Anoctamin (ANO5) in Gallus gallus

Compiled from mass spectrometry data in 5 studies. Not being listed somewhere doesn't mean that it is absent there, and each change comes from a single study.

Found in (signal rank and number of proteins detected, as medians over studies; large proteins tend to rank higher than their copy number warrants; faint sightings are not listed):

chondrogenic micromass culture  #1400 of 5900 (1 study)
brain  #3800 of 6300 (1 study)
bursa of Fabricius (Gallus gallus with Reticuloendotheliosis virus)  #3800 of 5600 (1 study)

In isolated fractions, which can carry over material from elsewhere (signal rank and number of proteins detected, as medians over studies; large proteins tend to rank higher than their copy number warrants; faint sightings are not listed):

pectoralis major muscle, sarcoplasmic reticulum  #420 of 1700 (1 study)

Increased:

day 15 vs day 1 of chondrogenic culture, in chondrogenic micromass cultures from chicken embryonic limb bud chondroprogenitor cells: 2× (n=3)
day 6 vs day 1 of chondrogenic culture, in chondrogenic micromass cultures from chicken embryonic limb bud chondroprogenitor cells: 1.8× (n=3)

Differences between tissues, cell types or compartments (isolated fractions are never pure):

migrasomes (collagen) vs cell body, in Gallus gallus embryo cells: 3.3× higher (n=3)
migrasomes (trypsin) vs cell body, in Gallus gallus embryo cells: 2.5× higher (n=2)